Mus musculus Tbc1d12 (TBC1 domain family member 12)

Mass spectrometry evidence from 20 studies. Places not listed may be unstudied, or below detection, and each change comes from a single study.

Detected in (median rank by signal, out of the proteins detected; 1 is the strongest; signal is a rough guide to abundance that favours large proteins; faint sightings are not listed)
- NIH-3T3 cells [rank 3000 of 5700 (1 study)]
- kidney tubules [rank 3300 of 6600 (1 study)]
- Hepa 1-6 cells [rank 4000 of 7800 (1 study)]
- liver [rank 5000 of 8200 (2 studies, 4000 to 6000)]
- pancreatic cancer cells [rank 4700 of 7100 (1 study)]
- testis [rank 5600 of 9600 (2 studies, 5100 to 6000)]
- hepatoma cells [rank 5300 of 8600 (1 study)]
- podocytes [rank 5000 of 7400 (1 study)]
- spinal cord stem cell cultures [rank 5200 of 7700 (1 study)]
- hippocampal neurons [rank 5500 of 8000 (1 study)]
- kidney [rank 6500 of 11000 (1 study)]
- cortical neurons [rank 5900 of 8600 (1 study)]
- brain [rank 6700 of 11000 (1 study)]
- lung [rank 6700 of 9700 (1 study)]

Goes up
- sorted male germ cells from mouse testis; zygotene vs leptotene spermatocytes: quantified only in Zygotene (n=3)
- sorted male germ cells from mouse testis; early pachytene vs zygotene spermatocytes: 2.1-fold (n=3)
- sorted male germ cells from mouse testis; early diplotene vs late pachytene spermatocytes: 1.5-fold (n=3)

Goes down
- brain of C57BL/6J mice; 4 weeks vs 1 week of age: 2.9-fold (n=9)
- mouse MIN6 pancreatic beta-cells; Tmed6 knockdown vs control: 1.6-fold (n=4)
- sorted male germ cells from mouse testis; round spermatids vs late diplotene spermatocytes: 1.5-fold (n=3)

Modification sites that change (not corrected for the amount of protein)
- S205 phosphorylation (Q6A039): 3T3-L1 adipocytes differentiated in culture from fibroblasts; insulin stimulation vs no insulin, both untreated: 1.6-fold lower (n=4)
- S205 phosphorylation (Q6A039): mouse 3T3-L1 adipocytes differentiated in culture; insulin (100 nM, 10 min) vs no insulin, in control cells: 1.7-fold lower (n=6)
- S205 phosphorylation (Q6A039): mouse 3T3-L1 adipocytes differentiated in culture; insulin (100 nM, 10 min) vs no insulin, in MPQ-treated cells: 1.9-fold lower (n=4)
- S205 phosphorylation (Q6A039): mouse NIH3T3 cell clones stably expressing human Erk1; day 3 vs day 1 after plating, Erk1 R84H: 2.8-fold lower (n=3)
- S205 phosphorylation (Q6A039): mouse NIH3T3 cell clones stably expressing human Erk1; BVD-523 vs no inhibitor, wild-type Erk1, day 3: 3-fold lower (n=3)
- S205 phosphorylation (Q6A039): mouse NIH3T3 cell clones stably expressing human Erk1; BVD-523 vs no inhibitor, Erk1 R84S, day 3: 5.4-fold lower (n=3)
- S307 phosphorylation (Q6A039): mouse 3T3-L1 adipocytes differentiated in culture; insulin (100 nM, 10 min) vs no insulin, in control cells: 1.9-fold lower (n=6)
- S307 phosphorylation (Q6A039): mouse 3T3-L1 adipocytes differentiated in culture; insulin (100 nM, 10 min) vs no insulin, in dexamethasone-treated cells: 1.6-fold lower (n=4)
- S307 phosphorylation (Q6A039): mouse 3T3-L1 adipocytes differentiated in culture; insulin (100 nM, 10 min) vs no insulin, in MPQ-treated cells: 1.9-fold lower (n=4)
- S307 phosphorylation (Q6A039): mouse 3T3-L1 adipocytes differentiated in culture; chronic insulin vs untreated, both insulin-stimulated: 3.4-fold lower (n=4)